**tsf – Elongation factor Ts, Bacillus subtilis**

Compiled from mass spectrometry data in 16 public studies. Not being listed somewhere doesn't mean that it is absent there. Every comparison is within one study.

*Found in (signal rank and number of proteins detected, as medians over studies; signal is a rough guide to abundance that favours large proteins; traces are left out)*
* spores: no. 25 of 1500 (2 studies, 21 to 29)
* pellicle biofilm: no. 33 of 2500 (1 study)
* cultured cells: no. 30 of 1600 (9 studies, middle half 15 to 31)
* spores and germinating cells: no. 43 of 1500 (1 study)

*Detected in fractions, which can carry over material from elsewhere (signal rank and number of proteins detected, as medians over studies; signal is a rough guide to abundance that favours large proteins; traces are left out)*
* cultured cells, soluble fraction: no. 7 of 1700 (1 study)
* cultured cells, cytosol: no. 16 of 930 (2 studies, 8 to 24)
* cultured cells, culture medium: no. 42 of 1300 (1 study)

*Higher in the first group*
* Bacillus subtilis cultures grown in LB medium at 37 °C | ymcA deletion vs wild type, before heat shock | 1.6× (n=3)

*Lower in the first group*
* Bacillus subtilis PY79 wild-type cells | 3% ethanol (60 min) vs untreated | 1.5× (n=3)
* Bacillus subtilis PY79 cells with clean deletion of rsbRA-rsbS and all other stressosome components | 3% ethanol (60 min) vs untreated, in stressosome deletion strain | 1.5× (n=3)